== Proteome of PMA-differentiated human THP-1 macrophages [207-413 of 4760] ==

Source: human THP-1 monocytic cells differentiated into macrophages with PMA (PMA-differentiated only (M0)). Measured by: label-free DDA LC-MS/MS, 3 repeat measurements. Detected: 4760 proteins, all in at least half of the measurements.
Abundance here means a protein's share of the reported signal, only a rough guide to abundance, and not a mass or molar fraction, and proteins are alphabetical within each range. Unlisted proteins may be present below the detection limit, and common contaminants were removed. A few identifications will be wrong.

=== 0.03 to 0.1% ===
Alanine--tRNA ligase, cytoplasmic (AARS1); Adenosylhomocysteinase (AHCY); Acidic leucine-rich nuclear phosphoprotein 32 family member A (ANP32A); Aminopeptidase N (ANPEP); Annexin A11 (ANXA11); Amyloid beta A4 precursor protein-binding family B member 1-interacting protein (APBB1IP); DNA repair nuclease/redox regulator APEX1 (APEX1); Coatomer subunit delta (ARCN1); Rho GDP-dissociation inhibitor 1 (ARHGDIA); Actin-related protein 2/3 complex subunit 3 (ARPC3); Actin-related protein 2/3 complex subunit 4 (ARPC4); Actin-related protein 2/3 complex subunit 5 (ARPC5).
Bifunctional purine biosynthesis protein ATIC (ATIC); Sodium/potassium-transporting ATPase subunit alpha-1 (ATP1A1); Sarcoplasmic/endoplasmic reticulum calcium ATPase 2 (ATP2A2); ATP synthase peripheral stalk subunit OSCP, mitochondrial (ATP5PO); V-type proton ATPase catalytic subunit A (ATP6V1A); V-type proton ATPase subunit B, brain isoform (ATP6V1B2); Brain acid soluble protein 1 (BASP1); Flavin reductase (NADPH) (BLVRB); Calcyclin-binding protein (CACYBP); F-actin-capping protein subunit beta (CAPZB); Charged multivesicular body protein 2a (CHMP2A); Catechol O-methyltransferase (COMT).
Coatomer subunit alpha (COPA); Coatomer subunit beta' (COPB2); Coatomer subunit gamma-1 (COPG1); Cysteine-rich protein 1 (CRIP1); Citrate synthase, mitochondrial (CS); Aspartate--tRNA ligase, cytoplasmic (DARS1); Acyl-CoA-binding protein (DBI); Nucleolar RNA helicase 2 (DDX21); ATP-dependent RNA helicase DDX3X (DDX3X); Probable ATP-dependent RNA helicase DDX5 (DDX5); ATP-dependent RNA helicase DHX15 (DHX15); Elongation factor 1-beta (EEF1B2).
Elongation factor 1-delta (EEF1D); EF-hand domain-containing protein D2 (EFHD2); EH domain-containing protein 1 (EHD1); Eukaryotic translation initiation factor 2 subunit 3 (EIF2S3); Eukaryotic translation initiation factor 3 subunit A (EIF3A); Eukaryotic translation initiation factor 3 subunit B (EIF3B); Eukaryotic initiation factor 4A-I (EIF4A1); Eukaryotic translation initiation factor 4 gamma 1 (EIF4G1); Eukaryotic translation initiation factor 5A-1 (EIF5A); Endoplasmic reticulum resident protein 44 (ERP44); Ezrin (EZR); Fumarate hydratase, mitochondrial (FH).
Filamin-B (FLNB); Fascin (FSCN1); Far upstream element-binding protein 1 (FUBP1); Glucose-6-phosphate 1-dehydrogenase (G6PD); Glutamate dehydrogenase 1, mitochondrial (GLUD1); Guanine nucleotide-binding protein G(i) subunit alpha-2 (GNAI2); Glucose-6-phosphate isomerase (GPI); Glutathione S-transferase omega-1 (GSTO1); Histone H2A.V (H2AZ2); Trifunctional enzyme subunit beta, mitochondrial (HADHB); Heterogeneous nuclear ribonucleoprotein F (HNRNPF); Heterogeneous nuclear ribonucleoprotein R (HNRNPR).
Heterochromatin protein 1-binding protein 3 (HP1BP3); Heat shock protein 105 kDa (HSPH1); Isocitrate dehydrogenase [NADP], mitochondrial (IDH2); Interleukin enhancer-binding factor 3 (ILF3); MICOS complex subunit MIC60 (IMMT); Inosine-5'-monophosphate dehydrogenase 2 (IMPDH2); Far upstream element-binding protein 2 (KHSRP); Importin subunit beta-1 (KPNB1); LIM and SH3 domain protein 1 (LASP1); Lon protease homolog, mitochondrial (LONP1); Leucine-rich PPR motif-containing protein, mitochondrial (LRPPRC); Matrin-3 (MATR3).
DNA replication licensing factor MCM3 (MCM3); C-1-tetrahydrofolate synthase, cytoplasmic (MTHFD1); Major vault protein (MVP); Interferon-induced GTP-binding protein Mx1 (MX1); Myosin regulatory light chain 12B (MYL12B); Unconventional myosin-Ie (MYO1E); Nascent polypeptide-associated complex subunit alpha (NACA); Nucleosome assembly protein 1-like 1 (NAP1L1); Asparagine--tRNA ligase, cytoplasmic (NARS1); Nuclear autoantigenic sperm protein (NASP); Nucleoside diphosphate kinase A (NME1); Non-POU domain-containing octamer-binding protein (NONO).
Vesicle-fusing ATPase (NSF); Obg-like ATPase 1 (OLA1); Proliferation-associated protein 2G4 (PA2G4); Polyadenylate-binding protein 1 (PABPC1); Bifunctional phosphoribosylaminoimidazole carboxylase/phosphoribosylaminoimidazole succinocarboxamide synthetase (PAICS); Serine/threonine-protein kinase PAK 2 (PAK2); Poly(rC)-binding protein 2 (PCBP2); Programmed cell death 6-interacting protein (PDCD6IP); Phosphatidylethanolamine-binding protein 1 (PEBP1); ATP-dependent 6-phosphofructokinase, platelet type (PFKP); 6-phosphogluconolactonase (PGLS); Phosphopentomutase (PGM2).
D-3-phosphoglycerate dehydrogenase (PHGDH); Pleckstrin (PLEK); Inorganic pyrophosphatase (PPA1); Serine/threonine-protein phosphatase 2A 65 kDa regulatory subunit A alpha isoform (PPP2R1A); Serine/threonine-protein phosphatase 5 (PPP5C); Peroxiredoxin-2 (PRDX2); Thioredoxin-dependent peroxide reductase, mitochondrial (PRDX3); Prosaposin (PSAP); Proteasome subunit alpha type-1 (PSMA1); Proteasome subunit alpha type-5 (PSMA5); Proteasome subunit alpha type-7 (PSMA7); 26S proteasome non-ATPase regulatory subunit 2 (PSMD2).
Proteasome activator complex subunit 1 (PSME1); Proteasome activator complex subunit 2 (PSME2); Prostaglandin E synthase 3 (PTGES3); Receptor-type tyrosine-protein phosphatase C (PTPRC); Ras-related protein Rab-11B (RAB11B); Ras-related protein Rab-14 (RAB14); Ras-related protein Rab-1B (RAB1B); Ras-related protein Rab-7a (RAB7A); Ran-specific GTPase-activating protein (RANBP1); Arginine--tRNA ligase, cytoplasmic (RARS1); Histone-binding protein RBBP7 (RBBP7); RNA-binding protein 14 (RBM14).
RNA-binding motif protein, X chromosome (RBMX); Protein RCC2 (RCC2); Rho-related GTP-binding protein RhoC (RHOC); Ribonuclease T2 (RNASET2); Aminopeptidase B (RNPEP); Large ribosomal subunit protein uL16 (RPL10); Large ribosomal subunit protein uL1 (RPL10A); Large ribosomal subunit protein uL11 (RPL12); Large ribosomal subunit protein eL13 (RPL13); Large ribosomal subunit protein uL13 (RPL13A); Large ribosomal subunit protein eL15 (RPL15); Large ribosomal subunit protein uL22 (RPL17).
Large ribosomal subunit protein eL18 (RPL18); Large ribosomal subunit protein eL20 (RPL18A); Large ribosomal subunit protein eL19 (RPL19); Large ribosomal subunit protein eL22 (RPL22); Large ribosomal subunit protein uL14 (RPL23); Large ribosomal subunit protein eL24 (RPL24); Ribosomal protein uL24-like (RPL26L1); Large ribosomal subunit protein eL27 (RPL27); Large ribosomal subunit protein uL15 (RPL27A); Large ribosomal subunit protein eL30 (RPL30); Large ribosomal subunit protein eL31 (RPL31); Large ribosomal subunit protein eL32 (RPL32).
Large ribosomal subunit protein eL38 (RPL38); Large ribosomal subunit protein uL2 (RPL8); Dolichyl-diphosphooligosaccharide--protein glycosyltransferase subunit 2 (RPN2); Small ribosomal subunit protein eS10 (RPS10); Small ribosomal subunit protein uS17 (RPS11); Small ribosomal subunit protein uS15 (RPS13); Small ribosomal subunit protein eS17 (RPS17); Small ribosomal subunit protein eS19 (RPS19); Small ribosomal subunit protein uS10 (RPS20); Small ribosomal subunit protein eS21 (RPS21); Small ribosomal subunit protein eS25 (RPS25); Small ribosomal subunit protein eS26 (RPS26).
Small ribosomal subunit protein uS7 (RPS5); Small ribosomal subunit protein eS6 (RPS6); Small ribosomal subunit protein eS7 (RPS7); RuvB-like 1 (RUVBL1); Protein S100-A6 (S100A6); SERPINE1 mRNA-binding protein 1 (SERBP1); Protein SET (SET); Splicing factor 3B subunit 1 (SF3B1); Splicing factor 3B subunit 2 (SF3B2); Splicing factor 3B subunit 3 (SF3B3); Adapter SH3BGRL (SH3BGRL); SH3 domain-binding glutamic acid-rich-like protein 3 (SH3BGRL3).
Endophilin-B1 (SH3GLB1); Serine hydroxymethyltransferase, mitochondrial (SHMT2); Solute carrier family 25 member 3 (SLC25A3); Long-chain fatty acid transport protein 3 (SLC27A3); Stromal membrane-associated protein 2 (SMAP2); Staphylococcal nuclease domain-containing protein 1 (SND1); U5 small nuclear ribonucleoprotein 200 kDa helicase (SNRNP200); Small nuclear ribonucleoprotein Sm D2 (SNRPD2); Superoxide dismutase [Cu-Zn] (SOD1); Sulfide:quinone oxidoreductase, mitochondrial (SQOR); Serine/arginine-rich splicing factor 1 (SRSF1); Serine/arginine-rich splicing factor 7 (SRSF7).
Lupus La protein (SSB); Hsc70-interacting protein (ST13); Signal transducer and activator of transcription 1-alpha/beta (STAT1); Stathmin (STMN1); Activated RNA polymerase II transcriptional coactivator p15 (SUB1); Threonine--tRNA ligase 1, cytoplasmic (TARS1); DNA topoisomerase 1 (TOP1); Tripeptidyl-peptidase 2 (TPP2); Translationally-controlled tumor protein (TPT1); Transcription intermediary factor 1-beta (TRIM28); Tubulin alpha-1A chain (TUBA1A); Tubulin alpha-4A chain (TUBA4A).
Tubulin beta-6 chain (TUBB6); Elongation factor Tu, mitochondrial (TUFM); Ubiquitin-conjugating enzyme E2 L3 (UBE2L3); Ubiquitin carboxyl-terminal hydrolase 5 (USP5); Vasodilator-stimulated phosphoprotein (VASP); Synaptic vesicle membrane protein VAT-1 homolog (VAT1); Vinculin (VCL); Non-selective voltage-gated ion channel VDAC2 (VDAC2); Non-selective voltage-gated ion channel VDAC3 (VDAC3); Tryptophan--tRNA ligase, cytoplasmic (WARS1); Pre-mRNA-splicing regulator WTAP (WTAP); Tyrosine--tRNA ligase, cytoplasmic (YARS1).
14-3-3 protein gamma (YWHAG); 14-3-3 protein theta (YWHAQ); CAAX prenyl protease 1 homolog (ZMPSTE24).